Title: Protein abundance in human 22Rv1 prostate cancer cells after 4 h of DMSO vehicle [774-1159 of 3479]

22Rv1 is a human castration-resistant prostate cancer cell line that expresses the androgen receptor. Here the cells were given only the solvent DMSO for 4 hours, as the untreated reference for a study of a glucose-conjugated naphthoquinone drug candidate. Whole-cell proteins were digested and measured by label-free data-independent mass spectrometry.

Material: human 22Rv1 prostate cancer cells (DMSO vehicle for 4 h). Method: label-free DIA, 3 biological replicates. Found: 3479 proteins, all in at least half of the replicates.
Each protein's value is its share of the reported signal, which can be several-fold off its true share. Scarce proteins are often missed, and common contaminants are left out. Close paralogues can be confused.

774. ASNS (Asparagine synthetase [glutamine-hydrolyzing]) [0.023%]
775. VTA1 (Vacuolar protein sorting-associated protein VTA1 homolog) [0.023%]
776. POLR1G (DNA-directed RNA polymerase I subunit RPA34) [0.023%]
777. PSPC1 (Paraspeckle component 1) [0.023%]
778. RPS8 (Small ribosomal subunit protein eS8) [0.023%]
779. HGH1 (Protein HGH1 homolog) [0.023%]
780. HNRNPA3 (Heterogeneous nuclear ribonucleoprotein A3) [0.023%]
781. PWP1 (Periodic tryptophan protein 1 homolog) [0.023%]
782. POM121C/POM121 (Nuclear envelope pore membrane protein POM 121C) [0.023%]
783. GNS (N-acetylglucosamine-6-sulfatase) [0.023%]
784. PFAS (Phosphoribosylformylglycinamidine synthase) [0.023%]
785. TES (Testin) [0.023%]
786. EIF3CL/EIF3C (Eukaryotic translation initiation factor 3 subunit C-like protein) [0.023%]
787. CALR (Calreticulin) [0.023%]
788. NOC4L (Nucleolar complex protein 4 homolog) [0.023%]
789. PUF60 (Poly(U)-binding-splicing factor PUF60) [0.023%]
790. ZNF207 (BUB3-interacting and GLEBS motif-containing protein ZNF207) [0.023%]
791. TWF1 (Twinfilin-1) [0.023%]
792. SFXN1 (Sideroflexin-1) [0.023%]
793. IPO5 (Importin-5) [0.023%]
794. SGTA (Small glutamine-rich tetratricopeptide repeat-containing protein alpha) [0.023%]
795. SEPTIN2 (Septin-2) [0.023%]
796. STUB1 (E3 ubiquitin-protein ligase CHIP) [0.023%]
797. TNPO1 (Transportin-1) [0.023%]
798. PSMA7 (Proteasome subunit alpha type-7) [0.023%]
799. POLR2C (DNA-directed RNA polymerase II subunit RPB3) [0.023%]
800. MAPRE1 (Microtubule-associated protein RP/EB family member 1) [0.023%]
801. PDLIM1 (PDZ and LIM domain protein 1) [0.023%]
802. GTF2I (General transcription factor II-I) [0.023%]
803. NAMPT (Nicotinamide phosphoribosyltransferase) [0.022%]
804. RPL13A (Large ribosomal subunit protein uL13) [0.022%]
805. SPR (Sepiapterin reductase) [0.022%]
806. UBE2T (Ubiquitin-conjugating enzyme E2 T) [0.022%]
807. PPIF (Peptidyl-prolyl cis-trans isomerase F, mitochondrial) [0.022%]
808. PAF1 (RNA polymerase II-associated factor 1 homolog) [0.022%]
809. CGN (Cingulin) [0.022%]
810. PLOD3 (Multifunctional procollagen lysine hydroxylase and glycosyltransferase LH3) [0.022%]
811. PRPF6 (Pre-mRNA-processing factor 6) [0.022%]
812. BLVRA (Biliverdin reductase A) [0.022%]
813. TUBB3 (Tubulin beta-3 chain) [0.022%]
814. UQCRC2 (Cytochrome b-c1 complex subunit 2, mitochondrial) [0.022%]
815. EIF4G2 (Eukaryotic translation initiation factor 4 gamma 2) [0.022%]
816. PRPS2/PRPS1 (Ribose-phosphate pyrophosphokinase 2) [0.022%]
817. SEC61G (Protein transport protein Sec61 subunit gamma) [0.022%]
818. FLNA (Filamin-A) [0.022%]
819. ST13 (Hsc70-interacting protein) [0.022%]
820. PNPO (Pyridoxine-5'-phosphate oxidase) [0.022%]
821. DSP (Desmoplakin) [0.022%]
822. CERS2 (Ceramide synthase 2) [0.022%]
823. SF3A3 (Splicing factor 3A subunit 3) [0.022%]
824. SSR3 (Translocon-associated protein subunit gamma) [0.022%]
825. MCMBP (Mini-chromosome maintenance complex-binding protein) [0.022%]
826. FDPS (Farnesyl pyrophosphate synthase) [0.022%]
827. UNC119B (Protein unc-119 homolog B) [0.022%]
828. PPP1R12A (Protein phosphatase 1 regulatory subunit 12A) [0.022%]
829. RRBP1 (Ribosome-binding protein 1) [0.022%]
830. LRRC59 (Leucine-rich repeat-containing protein 59) [0.022%]
831. PRPF3 (U4/U6 small nuclear ribonucleoprotein Prp3) [0.022%]
832. PPP1CC/PPP1CA/PPP1CB (Serine/threonine-protein phosphatase PP1-gamma catalytic subunit) [0.022%]
833. ZYX (Zyxin) [0.022%]
834. QARS1 (Glutamine--tRNA ligase) [0.022%]
835. PSMC1 (26S proteasome regulatory subunit 4) [0.022%]
836. TOP2A (DNA topoisomerase 2-alpha) [0.022%]
837. TMED4 (Transmembrane emp24 domain-containing protein 4) [0.021%]
838. ABI1 (Abl interactor 1) [0.021%]
839. SRPRB (Signal recognition particle receptor subunit beta) [0.021%]
840. SF3B3 (Splicing factor 3B subunit 3) [0.021%]
841. YWHAQ (14-3-3 protein theta) [0.021%]
842. GDF15 (Growth/differentiation factor 15) [0.021%]
843. RACK1 (Small ribosomal subunit protein RACK1) [0.021%]
844. STARD10 (START domain-containing protein 10) [0.021%]
845. RHOC/RHOA (Rho-related GTP-binding protein RhoC) [0.021%]
846. PGAM5 (Serine/threonine-protein phosphatase PGAM5, mitochondrial) [0.021%]
847. LAMTOR1 (Ragulator complex protein LAMTOR1) [0.021%]
848. EIF4A2 (Eukaryotic initiation factor 4A-II) [0.021%, seen in 2 of 3]
849. ENSA/ARPP19 (Alpha-endosulfine) [0.021%]
850. TMOD3 (Tropomodulin-3) [0.021%]
851. MRPL47 (Large ribosomal subunit protein uL29m) [0.021%]
852. GSDMD (Gasdermin-D) [0.021%]
853. BCKDHA (2-oxoisovalerate dehydrogenase subunit alpha, mitochondrial) [0.021%]
854. TOP2B (DNA topoisomerase 2-beta) [0.021%]
855. SAFB2 (Scaffold attachment factor B2) [0.021%]
856. ATAD2 (ATPase family AAA domain-containing protein 2) [0.021%]
857. MAP7 (Ensconsin) [0.021%]
858. SPTAN1 (Spectrin alpha chain, non-erythrocytic 1) [0.021%]
859. BCKDK (Branched-chain alpha-ketoacid dehydrogenase kinase) [0.021%]
860. EBNA1BP2 (Probable rRNA-processing protein EBP2) [0.021%]
861. PITPNB (Phosphatidylinositol transfer protein beta isoform) [0.021%]
862. MARCKSL1 (MARCKS-related protein) [0.021%]
863. ABCB6 (ATP-binding cassette sub-family B member 6) [0.021%]
864. SF3A2 (Splicing factor 3A subunit 2) [0.021%]
865. IRS2 (Insulin receptor substrate 2) [0.021%]
866. PBDC1 (Protein PBDC1) [0.021%]
867. PRPF8 (Pre-mRNA-processing-splicing factor 8) [0.021%]
868. ITGB1 (Integrin beta-1) [0.021%]
869. MYO1C (Unconventional myosin-Ic) [0.021%]
870. GRPEL1 (GrpE protein homolog 1, mitochondrial) [0.021%]
871. CTNND1 (Catenin delta-1) [0.021%]
872. EDF1 (Endothelial differentiation-related factor 1) [0.021%]
873. PRPF4 (U4/U6 small nuclear ribonucleoprotein Prp4) [0.02%]
874. NUP50 (Nuclear pore complex protein Nup50) [0.02%]
875. ZC3H11A (Zinc finger CCCH domain-containing protein 11A) [0.02%]
876. NDUFS5 (NADH dehydrogenase [ubiquinone] iron-sulfur protein 5) [0.02%]
877. SRSF5 (Serine/arginine-rich splicing factor 5) [0.02%]
878. NUDCD2 (NudC domain-containing protein 2) [0.02%]
879. POR (NADPH--cytochrome P450 reductase) [0.02%]
880. GADD45GIP1 (Large ribosomal subunit protein mL64) [0.02%]
881. MFAP1 (Microfibrillar-associated protein 1) [0.02%]
882. COX5B (Cytochrome c oxidase subunit 5B, mitochondrial) [0.02%]
883. ATP5MK (ATP synthase F(0) complex subunit k, mitochondrial) [0.02%]
884. NUP133 (Nuclear pore complex protein Nup133) [0.02%]
885. CBX3 (Chromobox protein homolog 3) [0.02%]
886. HSD17B8 ((3R)-3-hydroxyacyl-CoA dehydrogenase) [0.02%]
887. RPA1 (Replication protein A 70 kDa DNA-binding subunit) [0.02%]
888. DDX54 (ATP-dependent RNA helicase DDX54) [0.02%]
889. ACTR2 (Actin-related protein 2) [0.02%]
890. CIRBP (Cold-inducible RNA-binding protein) [0.02%]
891. NHP2 (H/ACA ribonucleoprotein complex subunit 2) [0.02%]
892. PSMD4 (26S proteasome non-ATPase regulatory subunit 4) [0.02%]
893. FKBP5 (Peptidyl-prolyl cis-trans isomerase FKBP5) [0.02%]
894. RAB18 (Ras-related protein Rab-18) [0.02%]
895. MARS1 (Methionine--tRNA ligase, cytoplasmic) [0.02%]
896. YME1L1 (ATP-dependent zinc metalloprotease YME1L1) [0.02%]
897. ZNF326 (DBIRD complex subunit ZNF326) [0.02%]
898. SLC4A2 (Anion exchange protein 2) [0.02%]
899. OCIAD1 (OCIA domain-containing protein 1) [0.02%]
900. GFM1 (Elongation factor G, mitochondrial) [0.02%]
901. MAGEA1/MAGEA4 (Melanoma-associated antigen 1) [0.02%]
902. MRPL14 (Large ribosomal subunit protein uL14m) [0.02%]
903. PLEC (Plectin) [0.02%]
904. DNAJB1 (DnaJ homolog subfamily B member 1) [0.02%]
905. CSNK2A1 (Casein kinase II subunit alpha) [0.02%]
906. TOR1AIP1 (Torsin-1A-interacting protein 1) [0.02%]
907. SNRPF (Small nuclear ribonucleoprotein F) [0.02%]
908. NCAPH (Condensin complex subunit 2) [0.02%]
909. GNB1 (Guanine nucleotide-binding protein G(I)/G(S)/G(T) subunit beta-1) [0.02%]
910. LAP3 (Cytosol aminopeptidase) [0.02%]
911. ALDH18A1 (Delta-1-pyrroline-5-carboxylate synthase) [0.02%]
912. PSIP1 (PC4 and SFRS1-interacting protein) [0.02%]
913. HAX1 (HCLS1-associated protein X-1) [0.02%]
914. EPPK1 (Epiplakin) [0.02%]
915. ATP1A1 (Sodium/potassium-transporting ATPase subunit alpha-1) [0.02%]
916. FXR2 (RNA-binding protein FXR2) [0.02%]
917. GIGYF2 (GRB10-interacting GYF protein 2) [0.02%]
918. GNL1 (Guanine nucleotide-binding protein-like 1) [0.02%]
919. MLF2 (Myeloid leukemia factor 2) [0.019%]
920. CMPK1 (UMP-CMP kinase) [0.019%]
921. PPT1 (Palmitoyl-protein thioesterase 1) [0.019%]
922. MIA2 (Melanoma inhibitory activity protein 2) [0.019%]
923. CHCHD6 (MICOS complex subunit MIC25) [0.019%]
924. UFC1 (Ubiquitin-fold modifier-conjugating enzyme 1) [0.019%]
925. CAMK2D (Calcium/calmodulin-dependent protein kinase type II subunit delta) [0.019%]
926. POP7 (Ribonuclease P protein subunit p20) [0.019%]
927. NSFL1C (NSFL1 cofactor p47) [0.019%]
928. DKC1 (H/ACA ribonucleoprotein complex subunit DKC1) [0.019%]
929. PPP1CB (Serine/threonine-protein phosphatase PP1-beta catalytic subunit) [0.019%]
930. ACAA1 (3-ketoacyl-CoA thiolase, peroxisomal) [0.019%]
931. MKI67 (Proliferation marker protein Ki-67) [0.019%]
932. HDAC1/HDAC2 (Histone deacetylase 1) [0.019%]
933. THOC1 (THO complex subunit 1) [0.019%]
934. RRP1 (Ribosomal RNA processing protein 1 homolog A) [0.019%]
935. RAB1A/RAB1B (Ras-related protein Rab-1A) [0.019%]
936. ZC3HAV1 (Zinc finger CCCH-type antiviral protein 1) [0.019%]
937. NDUFAF2 (NADH dehydrogenase [ubiquinone] 1 alpha subcomplex assembly factor 2) [0.019%]
938. TIMM44 (Mitochondrial import inner membrane translocase subunit TIM44) [0.019%]
939. SNRNP27 (U4/U6.U5 small nuclear ribonucleoprotein 27 kDa protein) [0.019%]
940. WDR43 (WD repeat-containing protein 43) [0.019%]
941. RAE1 (mRNA export factor RAE1) [0.019%]
942. DNPH1 (5-hydroxymethyl-dUMP N-hydrolase) [0.019%]
943. NXF1 (Nuclear RNA export factor 1) [0.019%]
944. EIF3B (Eukaryotic translation initiation factor 3 subunit B) [0.019%]
945. PPP1R13L (RelA-associated inhibitor) [0.019%]
946. YARS1 (Tyrosine--tRNA ligase, cytoplasmic) [0.019%]
947. FAM136A (Protein FAM136A) [0.019%]
948. PSAT1 (Phosphoserine aminotransferase) [0.019%]
949. RNF40 (E3 ubiquitin-protein ligase BRE1B) [0.019%]
950. SMARCE1 (SWI/SNF-related matrix-associated actin-dependent regulator of chromatin subfamily E member 1) [0.019%]
951. SLTM (SAFB-like transcription modulator) [0.019%]
952. XRCC1 (DNA repair protein XRCC1) [0.019%]
953. CACYBP (Calcyclin-binding protein) [0.019%]
954. GART (Trifunctional purine biosynthetic protein adenosine-3) [0.019%]
955. GMPS (GMP synthase [glutamine-hydrolyzing]) [0.019%]
956. HDHD5 (Haloacid dehalogenase-like hydrolase domain-containing 5) [0.019%]
957. MYH14 (Myosin-14) [0.019%]
958. RPS19BP1 (Active regulator of SIRT1) [0.019%]
959. TIMM13 (Mitochondrial import inner membrane translocase subunit Tim13) [0.018%]
960. PFDN2 (Prefoldin subunit 2) [0.018%]
961. SEPTIN11 (Septin-11) [0.018%]
962. MYG1 (MYG1 exonuclease) [0.018%]
963. CDK1 (Cyclin-dependent kinase 1) [0.018%]
964. SEC24C (Protein transport protein Sec24C) [0.018%]
965. FIP1L1 (Pre-mRNA 3'-end-processing factor FIP1) [0.018%]
966. BZW2 (eIF5-mimic protein 1) [0.018%]
967. TPR (Nucleoprotein TPR) [0.018%]
968. ALCAM (CD166 antigen) [0.018%]
969. IVD (Isovaleryl-CoA dehydrogenase, mitochondrial) [0.018%]
970. LIMCH1 (LIM and calponin homology domains-containing protein 1) [0.018%]
971. PPIE (Peptidyl-prolyl cis-trans isomerase E) [0.018%]
972. RANGAP1 (Ran GTPase-activating protein 1) [0.018%]
973. PPM1B/PPM1A (Protein phosphatase 1B) [0.018%]
974. MUC13 (Mucin-13) [0.018%]
975. DR1 (Protein Dr1) [0.018%]
976. RPS10 (Small ribosomal subunit protein eS10) [0.018%]
977. ARPC3 (Actin-related protein 2/3 complex subunit 3) [0.018%]
978. NUP155 (Nuclear pore complex protein Nup155) [0.018%]
979. ILK (Scaffold protein ILK) [0.018%]
980. PITPNA (Phosphatidylinositol transfer protein alpha isoform) [0.018%]
981. DBNL (Drebrin-like protein) [0.018%]
982. IMPDH1 (Inosine-5'-monophosphate dehydrogenase 1) [0.018%]
983. MRPL49 (Large ribosomal subunit protein mL49) [0.018%]
984. NUFIP2 (FMR1-interacting protein NUFIP2) [0.018%]
985. DNM2 (Dynamin-2) [0.018%]
986. GATAD2B (Transcriptional repressor p66-beta) [0.018%]
987. CYC1 (Cytochrome c1, heme protein, mitochondrial) [0.018%]
988. HSPH1 (Heat shock protein 105 kDa) [0.018%]
989. RRP9 (U3 small nucleolar RNA-interacting protein 2) [0.018%]
990. ESYT2 (Extended synaptotagmin-2) [0.018%]
991. PSME3 (Proteasome activator complex subunit 3) [0.018%]
992. TRA2B (Transformer-2 protein homolog beta) [0.018%]
993. RFC1 (Replication factor C subunit 1) [0.018%]
994. SCRIB (Protein scribble homolog) [0.018%]
995. C11orf54 (Ester hydrolase C11orf54) [0.018%]
996. DDX3X/DDX3Y (ATP-dependent RNA helicase DDX3X) [0.018%]
997. TPM3 (Tropomyosin alpha-3 chain) [0.018%]
998. RPL9 (Large ribosomal subunit protein uL6) [0.018%]
999. MRTO4 (mRNA turnover protein 4 homolog) [0.018%]
1000. BANF1 (Barrier-to-autointegration factor) [0.018%]
1001. TIMM10 (Mitochondrial import inner membrane translocase subunit Tim10) [0.018%]
1002. CPSF7 (Cleavage and polyadenylation specificity factor subunit 7) [0.018%]
1003. EIF5B (Eukaryotic translation initiation factor 5B) [0.018%]
1004. CDC37 (Hsp90 co-chaperone Cdc37) [0.018%]
1005. PAFAH1B1 (Platelet-activating factor acetylhydrolase IB subunit beta) [0.018%]
1006. NSUN2 (RNA cytosine C(5)-methyltransferase NSUN2) [0.018%]
1007. PSMD13 (26S proteasome non-ATPase regulatory subunit 13) [0.018%]
1008. PES1 (Pescadillo homolog) [0.018%]
1009. MOGS (Mannosyl-oligosaccharide glucosidase) [0.017%]
1010. NAA20 (N-alpha-acetyltransferase 20) [0.017%]
1011. RBM27 (RNA-binding protein 27) [0.017%]
1012. PRPF19 (Pre-mRNA-processing factor 19) [0.017%]
1013. EXOSC4 (Exosome complex component RRP41) [0.017%]
1014. FAM162A (Protein FAM162A) [0.017%]
1015. KIF5B (Kinesin-1 heavy chain) [0.017%]
1016. ZBTB10 (Zinc finger and BTB domain-containing protein 10) [0.017%]
1017. ATAD3A (ATPase family AAA domain-containing protein 3A) [0.017%]
1018. UBE2S (Ubiquitin-conjugating enzyme E2 S) [0.017%]
1019. YWHAE (14-3-3 protein epsilon) [0.017%]
1020. ANXA11 (Annexin A11) [0.017%]
1021. CAPRIN1 (Caprin-1) [0.017%]
1022. RSL1D1 (Ribosomal L1 domain-containing protein 1) [0.017%]
1023. CELF1 (CUGBP Elav-like family member 1) [0.017%]
1024. ALDH16A1 (Aldehyde dehydrogenase family 16 member A1) [0.017%]
1025. EPS8L1 (Epidermal growth factor receptor kinase substrate 8-like protein 1) [0.017%]
1026. INTS3 (Integrator complex subunit 3) [0.017%]
1027. ISOC2 (Isochorismatase domain-containing protein 2) [0.017%]
1028. NAT10 (RNA cytidine acetyltransferase) [0.017%]
1029. VIL1 (Villin-1) [0.017%]
1030. CPOX (Oxygen-dependent coproporphyrinogen-III oxidase, mitochondrial) [0.017%]
1031. PC (Pyruvate carboxylase, mitochondrial) [0.017%]
1032. STT3B (Dolichyl-diphosphooligosaccharide--protein glycosyltransferase subunit STT3B) [0.017%]
1033. POLDIP3 (Polymerase delta-interacting protein 3) [0.017%]
1034. BMS1 (Ribosome biogenesis protein BMS1 homolog) [0.017%]
1035. GET3 (ATPase GET3) [0.017%]
1036. NUCB1 (Nucleobindin-1) [0.017%]
1037. CHERP (Calcium homeostasis endoplasmic reticulum protein) [0.017%]
1038. G3BP1 (Ras GTPase-activating protein-binding protein 1) [0.017%]
1039. ACTBL2 (Beta-actin-like protein 2) [0.017%]
1040. CIAPIN1 (Anamorsin) [0.017%]
1041. AHSA1 (Activator of 90 kDa heat shock protein ATPase homolog 1) [0.017%]
1042. CYFIP1 (Cytoplasmic FMR1-interacting protein 1) [0.017%]
1043. RBM12 (RNA-binding protein 12) [0.017%]
1044. SURF4 (Surfeit locus protein 4) [0.017%]
1045. PDS5A (Sister chromatid cohesion protein PDS5 homolog A) [0.017%]
1046. SCO2 (Protein SCO2 homolog, mitochondrial) [0.017%]
1047. GINS3 (DNA replication complex GINS protein PSF3) [0.017%]
1048. NUCKS1 (Nuclear ubiquitous casein and cyclin-dependent kinase substrate 1) [0.017%]
1049. RSRC2 (Arginine/serine-rich coiled-coil protein 2) [0.017%]
1050. REPS1 (RalBP1-associated Eps domain-containing protein 1) [0.017%]
1051. YY1 (Transcriptional repressor protein YY1) [0.017%]
1052. ADSS2 (Adenylosuccinate synthetase isozyme 2) [0.017%]
1053. SUGT1 (Protein SGT1 homolog) [0.017%]
1054. PSMA6 (Proteasome subunit alpha type-6) [0.017%]
1055. ZRANB2 (Zinc finger Ran-binding domain-containing protein 2) [0.017%]
1056. STOML2 (Stomatin-like protein 2, mitochondrial) [0.017%]
1057. SMC3 (Structural maintenance of chromosomes protein 3) [0.017%]
1058. CHDH (Choline dehydrogenase, mitochondrial) [0.017%]
1059. SEC11A (Signal peptidase complex catalytic subunit SEC11A) [0.017%]
1060. KIAA2013 (Uncharacterized protein KIAA2013) [0.017%]
1061. RBBP7 (Histone-binding protein RBBP7) [0.017%]
1062. NCEH1 (Neutral cholesterol ester hydrolase 1) [0.017%]
1063. VAMP8 (Vesicle-associated membrane protein 8) [0.017%]
1064. ATP5F1C (ATP synthase F(1) complex subunit gamma, mitochondrial) [0.017%]
1065. SIN3A (Paired amphipathic helix protein Sin3a) [0.017%]
1066. ALDH4A1 (Delta-1-pyrroline-5-carboxylate dehydrogenase, mitochondrial) [0.017%]
1067. APPL1 (DCC-interacting protein 13-alpha) [0.017%]
1068. GTF3C5 (General transcription factor 3C polypeptide 5) [0.017%]
1069. DDX47 (Probable ATP-dependent RNA helicase DDX47) [0.017%]
1070. RBM4 (RNA-binding protein 4) [0.017%]
1071. RPLP2 (Large ribosomal subunit protein P2) [0.017%]
1072. ADNP (Activity-dependent neuroprotector homeobox protein) [0.017%]
1073. IDI1 (Isopentenyl-diphosphate Delta-isomerase 1) [0.017%]
1074. NMU (Neuromedin-U) [0.017%]
1075. SDF2L1 (Stromal cell-derived factor 2-like protein 1) [0.017%]
1076. UTP3 (Something about silencing protein 10) [0.017%]
1077. CTSZ (Cathepsin Z) [0.017%]
1078. NCLN (BOS complex subunit NCLN) [0.017%]
1079. TNKS1BP1 (182 kDa tankyrase-1-binding protein) [0.016%]
1080. GPATCH4 (G patch domain-containing protein 4) [0.016%]
1081. IDH3G (Isocitrate dehydrogenase [NAD] subunit gamma, mitochondrial) [0.016%]
1082. NOB1 (RNA-binding protein NOB1) [0.016%]
1083. CCDC47 (PAT complex subunit CCDC47) [0.016%]
1084. DDB1 (DNA damage-binding protein 1) [0.016%]
1085. PRAF2 (PRA1 family protein 2) [0.016%]
1086. SPTY2D1 (Protein SPT2 homolog) [0.016%]
1087. VCL (Vinculin) [0.016%]
1088. MMAB (Corrinoid adenosyltransferase MMAB) [0.016%]
1089. DDI2 (Protein DDI1 homolog 2) [0.016%]
1090. UBQLN2 (Ubiquilin-2) [0.016%]
1091. ATP6V0D1 (V-type proton ATPase subunit d 1) [0.016%]
1092. UBA2 (SUMO-activating enzyme subunit 2) [0.016%]
1093. CAD (Multifunctional protein CAD) [0.016%]
1094. PIGS (GPI-anchor transamidase component PIGS) [0.016%]
1095. SHMT1 (Serine hydroxymethyltransferase, cytosolic) [0.016%]
1096. GRHPR (Glyoxylate reductase/hydroxypyruvate reductase) [0.016%]
1097. BNIP1 (Vesicle transport protein SEC20) [0.016%]
1098. ABCF2 (ATP-binding cassette sub-family F member 2) [0.016%]
1099. WTAP (Pre-mRNA-splicing regulator WTAP) [0.016%]
1100. HK2 (Hexokinase-2) [0.016%]
1101. EFTUD2 (116 kDa U5 small nuclear ribonucleoprotein component) [0.016%]
1102. ARPC2 (Actin-related protein 2/3 complex subunit 2) [0.016%]
1103. SMARCD2 (SWI/SNF-related matrix-associated actin-dependent regulator of chromatin subfamily D member 2) [0.016%]
1104. SMC2 (Structural maintenance of chromosomes protein 2) [0.016%]
1105. CENPV (Centromere protein V) [0.016%]
1106. MYH10 (Myosin-10) [0.016%]
1107. FAHD1 (Oxaloacetate tautomerase FAHD1, mitochondrial) [0.016%]
1108. PAXX (Protein PAXX) [0.016%]
1109. AK1 (Adenylate kinase isoenzyme 1) [0.016%]
1110. ZCCHC8 (Zinc finger CCHC domain-containing protein 8) [0.016%]
1111. SNRPA1 (U2 small nuclear ribonucleoprotein A') [0.016%]
1112. ARSA (Arylsulfatase A) [0.016%]
1113. SLC12A2 (Solute carrier family 12 member 2) [0.016%]
1114. RPS26 (Small ribosomal subunit protein eS26) [0.016%]
1115. CAP1 (Adenylyl cyclase-associated protein 1) [0.016%]
1116. ZPR1 (Zinc finger protein ZPR1) [0.016%]
1117. BORCS7 (BLOC-1-related complex subunit 7) [0.016%]
1118. IFT27 (Intraflagellar transport protein 27 homolog) [0.016%]
1119. ACADM (Medium-chain specific acyl-CoA dehydrogenase, mitochondrial) [0.016%]
1120. SPINT2 (Kunitz-type protease inhibitor 2) [0.016%]
1121. CTBP1 (C-terminal-binding protein 1) [0.016%]
1122. LARP1 (La-related protein 1) [0.016%]
1123. SAE1 (SUMO-activating enzyme subunit 1) [0.016%]
1124. AK3 (GTP:AMP phosphotransferase AK3, mitochondrial) [0.016%]
1125. CBX5 (Chromobox protein homolog 5) [0.016%]
1126. CLUH (Clustered mitochondria protein homolog) [0.016%]
1127. OXA1L (Mitochondrial inner membrane protein OXA1L) [0.016%]
1128. HAGH (Hydroxyacylglutathione hydrolase, mitochondrial) [0.016%]
1129. MRPS14 (Small ribosomal subunit protein uS14m) [0.016%]
1130. ZNF638 (Zinc finger protein 638) [0.016%]
1131. FAHD2A (Oxaloacetate tautomerase FAHD2A, mitochondrial) [0.016%]
1132. DCTN2 (Dynactin subunit 2) [0.016%]
1133. COPB2 (Coatomer subunit beta') [0.016%]
1134. PTGR2 (Prostaglandin reductase 2) [0.016%]
1135. SF1 (Splicing factor 1) [0.016%]
1136. TIMM8B (Mitochondrial import inner membrane translocase subunit Tim8 B) [0.016%]
1137. BRK1 (Protein BRICK1) [0.016%]
1138. ACTL6A (Actin-like protein 6A) [0.015%]
1139. NDUFV1 (NADH dehydrogenase [ubiquinone] flavoprotein 1, mitochondrial) [0.015%]
1140. GINS4 (DNA replication complex GINS protein SLD5) [0.015%]
1141. RPS4Y1/RPS4X (Small ribosomal subunit protein eS4, Y isoform 1) [0.015%]
1142. PFDN6 (Prefoldin subunit 6) [0.015%]
1143. CAMK2G/CAMK2D (Calcium/calmodulin-dependent protein kinase type II subunit gamma) [0.015%]
1144. ARHGDIA (Rho GDP-dissociation inhibitor 1) [0.015%]
1145. ALDH5A1 (Succinate-semialdehyde dehydrogenase, mitochondrial) [0.015%]
1146. TPP1 (Tripeptidyl-peptidase 1) [0.015%]
1147. TLE3 (Transducin-like enhancer protein 3) [0.015%]
1148. POLB (DNA polymerase beta) [0.015%]
1149. PAK2 (Serine/threonine-protein kinase PAK 2) [0.015%]
1150. AARS1 (Alanine--tRNA ligase, cytoplasmic) [0.015%]
1151. PAK4 (Serine/threonine-protein kinase PAK 4) [0.015%]
1152. NDUFA13 (NADH dehydrogenase [ubiquinone] 1 alpha subcomplex subunit 13) [0.015%]
1153. WDR82 (WD repeat-containing protein 82) [0.015%]
1154. CAST (Calpastatin) [0.015%]
1155. C11orf98 (Uncharacterized protein C11orf98) [0.015%]
1156. ZNF622 (Cytoplasmic 60S subunit biogenesis factor ZNF622) [0.015%]
1157. SERPINH1 (Serpin H1) [0.015%]
1158. MRPS22 (Small ribosomal subunit protein mS22) [0.015%]
1159. TRAFD1 (TRAF-type zinc finger domain-containing protein 1) [0.015%]